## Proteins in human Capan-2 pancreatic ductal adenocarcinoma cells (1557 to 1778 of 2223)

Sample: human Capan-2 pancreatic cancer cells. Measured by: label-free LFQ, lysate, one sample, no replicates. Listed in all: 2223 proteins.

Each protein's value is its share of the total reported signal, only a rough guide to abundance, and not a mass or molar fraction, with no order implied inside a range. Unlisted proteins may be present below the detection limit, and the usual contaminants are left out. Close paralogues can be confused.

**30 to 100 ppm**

| gene name | accession | protein |
| --- | --- | --- |
| ACAD9 | Q9H845 | Complex I assembly factor ACAD9, mitochondrial |
| ACOX1 | Q15067 | Peroxisomal acyl-coenzyme A oxidase 1 |
| ALDH3B1/ALDH3B2 | P43353 | Aldehyde dehydrogenase family 3 member B1 |
| AP3B1/AP3B2 | O00203 | AP-3 complex subunit beta-1 |
| ARHGEF16 | Q5VV41 | Rho guanine nucleotide exchange factor 16 |
| ARL6IP5 | O75915 | PRA1 family protein 3 |
| ATL3 | Q6DD88 | Atlastin-3 |
| BCAS2 | O75934 | Pre-mRNA-splicing factor SPF27 |
| BROX | Q5VW32 | BRO1 domain-containing protein BROX |
| BUD31 | P41223 | Protein BUD31 homolog |
| CCAR1 | Q8IX12 | Cell division cycle and apoptosis regulator protein 1 |
| CDC5L | Q99459 | Cell division cycle 5-like protein |
| CHMP2A | O43633 | Charged multivesicular body protein 2a |
| CHMP2B | Q9UQN3 | Charged multivesicular body protein 2b |
| CHTOP | Q9Y3Y2 | Chromatin target of PRMT1 protein |
| CIAO1 | O76071 | Probable cytosolic iron-sulfur protein assembly protein CIAO1 |
| CISD2 | Q8N5K1 | CDGSH iron-sulfur domain-containing protein 2 |
| COASY | Q13057 | Bifunctional coenzyme A synthase |
| COX17 | Q14061 | Cytochrome c oxidase copper chaperone |
| CRK | P46108 | Adapter molecule crk |
| CSK/MATK | P41240 | Tyrosine-protein kinase CSK |
| CSRP1 | P21291 | Cysteine and glycine-rich protein 1 |
| CWC15 | Q9P013 | Spliceosome-associated protein CWC15 homolog |
| CYB5R3 | P00387 | NADH-cytochrome b5 reductase 3 |
| DARS2 | Q6PI48 | Aspartate--tRNA ligase, mitochondrial |
| DCK | P27707 | Deoxycytidine kinase |
| DCUN1D1 | Q96GG9 | DCN1-like protein 1 |
| DDX23 | Q9BUQ8 | Probable ATP-dependent RNA helicase DDX23 |
| DLG1/DLG4 | Q12959 | Disks large homolog 1 |
| DNAJA3 | Q96EY1 | DnaJ homolog subfamily A member 3, mitochondrial |
| DNPEP | Q9ULA0 | Aspartyl aminopeptidase |
| DRG1 | Q9Y295 | Developmentally-regulated GTP-binding protein 1 |
| DUSP23 | Q9BVJ7 | Dual specificity protein phosphatase 23 |
| DYNC1LI2 | O43237 | Cytoplasmic dynein 1 light intermediate chain 2 |
| ECPAS | Q5VYK3 | Proteasome adapter and scaffold protein ECM29 |
| EIF4A2 | Q14240 | Eukaryotic initiation factor 4A-II |
| ERGIC3 | Q9Y282 | Endoplasmic reticulum-Golgi intermediate compartment protein 3 |
| ETHE1 | O95571 | Persulfide dioxygenase ETHE1, mitochondrial |
| EXOSC7 | Q15024 | Exosome complex component RRP42 |
| EXOSC8 | Q96B26 | Exosome complex component RRP43 |
| FAF2 | Q96CS3 | FAS-associated factor 2 |
| FKBP8 | Q14318 | Peptidyl-prolyl cis-trans isomerase FKBP8 |
| FLOT2 | Q14254 | Flotillin-2 |
| FNTA | P49354 | Protein farnesyltransferase/geranylgeranyltransferase type-1 subunit alpha |
| FUCA1 | P04066 | Tissue alpha-L-fucosidase |
| GALM | Q96C23 | Galactose mutarotase |
| GAR1 | Q9NY12 | H/ACA ribonucleoprotein complex subunit 1 |
| GATD3 | P0DPI2 | Glutamine amidotransferase-like class 1 domain-containing protein 3, mitochondrial |
| GGH | Q92820 | Gamma-glutamyl hydrolase |
| GNS | P15586 | N-acetylglucosamine-6-sulfatase |
| GRWD1 | Q9BQ67 | Glutamate-rich WD repeat-containing protein 1 |
| HACD3 | Q9P035 | Very-long-chain (3R)-3-hydroxyacyl-CoA dehydratase 3 |
| HGS | O14964 | Hepatocyte growth factor-regulated tyrosine kinase substrate |
| LAMTOR1 | Q6IAA8 | Ragulator complex protein LAMTOR1 |
| LARP1/LARP1B | Q6PKG0 | La-related protein 1 |
| LPCAT2 | Q7L5N7 | Lysophosphatidylcholine acyltransferase 2 |
| LSM6 | P62312 | U6 snRNA-associated Sm-like protein LSm6 |
| MAPK3/MAPK4/MAPK6 | P27361 | Mitogen-activated protein kinase 3 |
| MRPS22 | P82650 | Small ribosomal subunit protein mS22 |
| NAA10 | P41227 | N-alpha-acetyltransferase 10 |
| NAGK | Q9UJ70 | N-acetyl-D-glucosamine kinase |
| NDE1/NDEL1 | Q9NXR1 | Nuclear distribution protein nudE homolog 1 |
| NDUFA8 | P51970 | NADH dehydrogenase [ubiquinone] 1 alpha subcomplex subunit 8 |
| NDUFB10 | O96000 | NADH dehydrogenase [ubiquinone] 1 beta subcomplex subunit 10 |
| NDUFS5 | O43920 | NADH dehydrogenase [ubiquinone] iron-sulfur protein 5 |
| NDUFV2 | P19404 | NADH dehydrogenase [ubiquinone] flavoprotein 2, mitochondrial |
| NENF | Q9UMX5 | Neudesin |
| NFKB2 | Q00653 | Nuclear factor NF-kappa-B p100 subunit |
| NHP2 | Q9NX24 | H/ACA ribonucleoprotein complex subunit 2 |
| NOP2 | P46087 | 28S rRNA (cytosine(4447)-C(5))-methyltransferase |
| NUP133 | Q8WUM0 | Nuclear pore complex protein Nup133 |
| OGT | O15294 | UDP-N-acetylglucosamine--peptide N-acetylglucosaminyltransferase 110 kDa subunit |
| OPA1 | O60313 | Dynamin-like GTPase OPA1, mitochondrial |
| OSBPL3 | Q9H4L5 | Oxysterol-binding protein-related protein 3 |
| PEA15 | Q15121 | Astrocytic phosphoprotein PEA-15 |
| PFKM | P08237 | ATP-dependent 6-phosphofructokinase, muscle type |
| PIN4 | Q9Y237 | Peptidyl-prolyl cis-trans isomerase NIMA-interacting 4 |
| PLAA | Q9Y263 | Phospholipase A-2-activating protein |
| POLD1 | P28340 | DNA polymerase delta catalytic subunit |
| POLR2E | P19388 | DNA-directed RNA polymerases I, II, and III subunit RPABC1 |
| PPIE | Q9UNP9 | Peptidyl-prolyl cis-trans isomerase E |
| PPP1CC | P36873 | Serine/threonine-protein phosphatase PP1-gamma catalytic subunit |
| PPP6C | O00743 | Serine/threonine-protein phosphatase 6 catalytic subunit |
| PQBP1 | O60828 | Polyglutamine-binding protein 1 |
| PTGR2 | Q8N8N7 | Prostaglandin reductase 2 |
| PTRHD1 | Q6GMV3 | Putative peptidyl-tRNA hydrolase PTRHD1 |
| RAB3GAP2 | Q9H2M9 | Rab3 GTPase-activating protein non-catalytic subunit |
| RAB8A/RAB3B/RAB3C | P61006 | Ras-related protein Rab-8A |
| RAP2B | P61225 | Ras-related protein Rap-2b |
| RAVER1 | Q8IY67 | Ribonucleoprotein PTB-binding 1 |
| REEP5 | Q00765 | Receptor expression-enhancing protein 5 |
| RFC4 | P35249 | Replication factor C subunit 4 |
| RPE/RPEL1 | Q96AT9 | Ribulose-phosphate 3-epimerase |
| SART3 | Q15020 | Spliceosome associated factor 3, U4/U6 recycling protein |
| SCAMP1 | O15126 | Secretory carrier-associated membrane protein 1 |
| SCAMP2 | O15127 | Secretory carrier-associated membrane protein 2 |
| SCCPDH | Q8NBX0 | Saccharopine dehydrogenase-like oxidoreductase |
| SEC23B | Q15437 | Protein transport protein Sec23B |
| SEC61B | P60468 | Protein transport protein Sec61 subunit beta |
| SEPHS1 | P49903 | Selenide, water dikinase 1 |
| SEPTIN10 | Q9P0V9 | Septin-10 |
| SEPTIN8 | Q92599 | Septin-8 |
| SF3A2 | Q15428 | Splicing factor 3A subunit 2 |
| SH3GLB1 | Q9Y371 | Endophilin-B1 |
| SLC25A1 | P53007 | Tricarboxylate transport protein, mitochondrial |
| SLC7A5/SLC7A7/SLC7A6 | Q01650 | Large neutral amino acids transporter small subunit 1 |
| SMARCC2 | Q8TAQ2 | SWI/SNF complex subunit SMARCC2 |
| SON | P18583 | Protein SON |
| SORL1 | Q92673 | Sortilin-related receptor |
| SPRYD4 | Q8WW59 | SPRY domain-containing protein 4 |
| SRPRB | Q9Y5M8 | Signal recognition particle receptor subunit beta |
| STUB1 | Q9UNE7 | E3 ubiquitin-protein ligase CHIP |
| SULT1A1 | P50225 | Sulfotransferase 1A1 |
| TATDN1 | Q6P1N9 | Deoxyribonuclease TATDN1 |
| TCIRG1 | Q13488 | V-type proton ATPase 116 kDa subunit a 3 |
| TGFBI | Q15582 | Transforming growth factor-beta-induced protein ig-h3 |
| TOMM34 | Q15785 | Mitochondrial import receptor subunit TOM34 |
| TP53BP1 | Q12888 | TP53-binding protein 1 |
| TRIP13 | Q15645 | Pachytene checkpoint protein 2 homolog |
| TRMT10C | Q7L0Y3 | tRNA methyltransferase 10 homolog C |
| UBE2L6 | O14933 | Ubiquitin/ISG15-conjugating enzyme E2 L6 |
| UBE2V2 | Q15819 | Ubiquitin-conjugating enzyme E2 variant 2 |
| UFD1 | Q92890 | Ubiquitin recognition factor in ER-associated degradation protein 1 |
| UQCRQ | O14949 | Cytochrome b-c1 complex subunit 8 |
| VRK1 | Q99986 | Serine/threonine-protein kinase VRK1 |
| WASF2/WASF3 | Q9Y6W5 | Actin-binding protein WASF2 |
| ZMPSTE24 | O75844 | CAAX prenyl protease 1 homolog |
| ZNRD2 | O60232 | Protein ZNRD2 |

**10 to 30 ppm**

| gene | accession | protein name |
| --- | --- | --- |
| ABI1 | Q8IZP0 | Abl interactor 1 |
| AFAP1L2 | Q8N4X5 | Actin filament-associated protein 1-like 2 |
| AP2S1 | P53680 | AP-2 complex subunit sigma |
| ARFGEF2 | Q9Y6D5 | Brefeldin A-inhibited guanine nucleotide-exchange protein 2 |
| ARGLU1 | Q9NWB6 | Arginine and glutamate-rich protein 1 |
| ARHGEF1 | Q92888 | Rho guanine nucleotide exchange factor 1 |
| ATG3 | Q9NT62 | Ubiquitin-like-conjugating enzyme ATG3 |
| ATP6V1G1/ATP6V1G2 | O75348 | V-type proton ATPase subunit G 1 |
| CASP3 | P42574 | Caspase-3 |
| CD47 | Q08722 | Leukocyte surface antigen CD47 |
| CDC42BPA | Q5VT25 | Serine/threonine-protein kinase MRCK alpha |
| CHMP4A | Q9BY43 | Charged multivesicular body protein 4a |
| CHMP5 | Q9NZZ3 | Charged multivesicular body protein 5 |
| CLPB | Q9H078 | Mitochondrial disaggregase |
| COPS6 | Q7L5N1 | COP9 signalosome complex subunit 6 |
| CPT1A | P50416 | Carnitine O-palmitoyltransferase 1, liver isoform |
| CRIP2 | P52943 | Cysteine-rich protein 2 |
| CTSL | P07711 | Procathepsin L |
| CZIB | Q9NWV4 | CXXC motif containing zinc binding protein |
| DAP | P51397 | Death-associated protein 1 |
| DHFR/DHFR2 | P00374 | Dihydrofolate reductase |
| DNAAF5 | Q86Y56 | Dynein axonemal assembly factor 5 |
| DYNLT1 | P63172 | Dynein light chain Tctex-type 1 |
| EBP | Q15125 | 3-beta-hydroxysteroid-Delta(8),Delta(7)-isomerase |
| ELOVL1 | Q9BW60 | Very long chain fatty acid elongase 1 |
| EMC2 | Q15006 | ER membrane protein complex subunit 2 |
| EMG1 | Q92979 | Ribosomal RNA small subunit methyltransferase NEP1 |
| ESYT1 | Q9BSJ8 | Extended synaptotagmin-1 |
| ESYT2 | A0FGR8 | Extended synaptotagmin-2 |
| GNAI3 | P08754 | Guanine nucleotide-binding protein G(i) subunit alpha-3 |
| HM13 | Q8TCT9 | Signal peptide peptidase |
| HMGN5 | P82970 | High mobility group nucleosome-binding domain-containing protein 5 |
| HSD17B12 | Q53GQ0 | Very-long-chain 3-oxoacyl-CoA reductase |
| HTATSF1 | O43719 | 17S U2 SnRNP complex component HTATSF1 |
| KPNA3 | O00505 | Importin subunit alpha-4 |
| LAMTOR3 | Q9UHA4 | Ragulator complex protein LAMTOR3 |
| LGMN | Q99538 | Legumain |
| LYAR | Q9NX58 | Cell growth-regulating nucleolar protein |
| MAD2L1 | Q13257 | Mitotic spindle assembly checkpoint protein MAD2A |
| MCTS1 | Q9ULC4 | Malignant T-cell-amplified sequence 1 |
| MEMO1 | Q9Y316 | Protein MEMO1 |
| MET/FRK/MST1R | P08581 | Hepatocyte growth factor receptor |
| MTHFD1L | Q6UB35 | Monofunctional C1-tetrahydrofolate synthase, mitochondrial |
| NAE1 | Q13564 | NEDD8-activating enzyme E1 regulatory subunit |
| NIF3L1 | Q9GZT8 | NIF3-like protein 1 |
| NLN | Q9BYT8 | Neurolysin, mitochondrial |
| NOL3 | O60936 | Nucleolar protein 3 |
| NUP107 | P57740 | Nuclear pore complex protein Nup107 |
| NUP160 | Q12769 | Nuclear pore complex protein Nup160 |
| NUP214 | P35658 | Nuclear pore complex protein Nup214 |
| NUP37 | Q8NFH4 | Nucleoporin Nup37 |
| NUP50 | Q9UKX7 | Nuclear pore complex protein Nup50 |
| NUP62 | P37198 | Nuclear pore glycoprotein p62 |
| OSTF1 | Q92882 | Osteoclast-stimulating factor 1 |
| PAK1 | Q13153 | Serine/threonine-protein kinase PAK 1 |
| PCID2 | Q5JVF3 | PCI domain-containing protein 2 |
| PDCD4 | Q53EL6 | Programmed cell death protein 4 |
| PLD3 | Q8IV08 | 5'-3' exonuclease PLD3 |
| PLOD3 | O60568 | Multifunctional procollagen lysine hydroxylase and glycosyltransferase LH3 |
| PRPF6 | O94906 | Pre-mRNA-processing factor 6 |
| PRPSAP1 | Q14558 | Phosphoribosyl pyrophosphate synthase-associated protein 1 |
| PSPH | P78330 | Phosphoserine phosphatase |
| PTPN11 | Q06124 | Tyrosine-protein phosphatase non-receptor type 11 |
| PUDP | Q08623 | Pseudouridine-5'-phosphatase |
| PXN | P49023 | Paxillin |
| RAB5A | P20339 | Ras-related protein Rab-5A |
| RALA | P11233 | Ras-related protein Ral-A |
| RBP1 | P09455 | Retinol-binding protein 1 |
| RER1 | O15258 | Protein RER1 |
| RO60 | P10155 | RNA-binding protein RO60 |
| RRS1 | Q15050 | Ribosome biogenesis regulatory protein homolog |
| SDC4 | P31431 | Syndecan-4 |
| SDF2 | Q99470 | Stromal cell-derived factor 2 |
| SEC61A1/SEC61A2 | P61619 | Protein transport protein Sec61 subunit alpha isoform 1 |
| SHMT1 | P34896 | Serine hydroxymethyltransferase, cytosolic |
| SLC30A1 | Q9Y6M5 | Proton-coupled zinc antiporter SLC30A1 |
| SMARCB1 | Q12824 | SWI/SNF-related matrix-associated actin-dependent regulator of chromatin subfamily B member 1 |
| SRSF11 | Q05519 | Serine/arginine-rich splicing factor 11 |
| SSH3 | Q8TE77 | Protein phosphatase Slingshot homolog 3 |
| STX7 | O15400 | Syntaxin-7 |
| SYAP1 | Q96A49 | Synapse-associated protein 1 |
| THOC2 | Q8NI27 | THO complex subunit 2 |
| TIGAR | Q9NQ88 | Fructose-2,6-bisphosphatase TIGAR |
| TMEM165 | Q9HC07 | Putative divalent cation/proton antiporter TMEM165 |
| TOMM5 | Q8N4H5 | Mitochondrial import receptor subunit TOM5 homolog |
| TOR1AIP1 | Q5JTV8 | Torsin-1A-interacting protein 1 |
| TYMP | P19971 | Thymidine phosphorylase |
| U2SURP | O15042 | U2 snRNP-associated SURP motif-containing protein |
| UACA | Q9BZF9 | Uveal autoantigen with coiled-coil domains and ankyrin repeats |
| UBE2E1/UBE2E3 | P51965 | Ubiquitin-conjugating enzyme E2 E1 |
| UBFD1 | O14562 | Ubiquitin domain-containing protein UBFD1 |
| USP9X/USP9Y | Q93008 | Ubiquitin carboxyl-terminal hydrolase 9X |
| WDR12 | Q9GZL7 | Ribosome biogenesis protein WDR12 |
| YARS2 | Q9Y2Z4 | Tyrosine--tRNA ligase, mitochondrial |